# P09203 Tubulin beta-1 chain in Gallus gallus

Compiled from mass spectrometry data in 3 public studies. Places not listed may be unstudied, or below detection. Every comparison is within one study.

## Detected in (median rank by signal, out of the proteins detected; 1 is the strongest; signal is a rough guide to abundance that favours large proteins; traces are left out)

- embryonic fibroblasts; rank 280 of 2300 (1 study)
- midbrain; rank 2800 of 5800 (1 study)
- DT40 cells; rank 2500 of 4100 (1 study)